Saccharomyces cerevisiae ART10 Arrestin-related trafficking adapter 10 [P18634]

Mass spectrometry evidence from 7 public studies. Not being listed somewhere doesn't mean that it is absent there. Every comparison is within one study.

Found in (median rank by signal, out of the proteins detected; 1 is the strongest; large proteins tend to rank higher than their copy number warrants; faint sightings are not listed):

* cultured cells — no. 2100 of 3900 (4 studies, 1400 to 3200)

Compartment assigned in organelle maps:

* cytosol — yeast cells

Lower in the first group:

* mitochondria isolated from Saccharomyces cerevisiae YPH499 cells; 37 °C vs 23 °C in wild type: 2.2× (n=4)

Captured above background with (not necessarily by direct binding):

* TAP pull-downs from Saccharomyces cerevisiae BY4741 cells grown in YPD; Prp43-TAP pull-down vs untagged control pull-down: 3.9× (n=4)